# Macaca mulatta SEC22B, Vesicle-trafficking protein SEC22b

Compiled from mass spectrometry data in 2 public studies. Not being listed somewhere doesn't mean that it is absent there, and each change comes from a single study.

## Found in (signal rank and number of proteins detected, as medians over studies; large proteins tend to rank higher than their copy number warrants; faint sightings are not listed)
- stomach	#250 of 6600 (1 study)
- pituitary gland	#370 of 7200 (1 study)
- pancreas	#800 of 5300 (1 study)
- liver	#950 of 4900 (1 study)
- frontal pole	#1100 of 6000 (1 study)
- adrenal gland	#1500 of 7100 (1 study)
- thyroid gland	#1200 of 5000 (1 study)
- thymus	#1500 of 6800 (1 study)
- ovary	#1200 of 4400 (1 study)
- duodenum	#1400 of 5900 (1 study)
- cecum	#1500 of 6500 (1 study)
- superior temporal gyrus	#1500 of 6000 (1 study)
- spleen	#1700 of 6400 (1 study)
- carotid artery	#1400 of 4500 (1 study)
- hypothalamus	#1700 of 6100 (1 study)
- skin of back	#1600 of 5300 (1 study)
- fallopian tube	#1700 of 6400 (1 study)
- hippocampus	#1700 of 5800 (1 study)
- primary visual cortex	#790 of 1200 (1 study)
- femoral vein	#1400 of 3300 (1 study)
- entorhinal cortex	#850 of 1300 (1 study)
- uterus	#1800 of 4800 (1 study)
- supramarginal gyrus	#2000 of 6200 (1 study)
- lung	#2000 of 6200 (1 study)
- ileocecum	#2000 of 5300 (1 study)
- aortic arch	#1900 of 4800 (1 study)
- facial skin	#1700 of 3400 (1 study)
- femoral artery	#1700 of 3500 (1 study)
- kidney	#2400 of 5900 (1 study)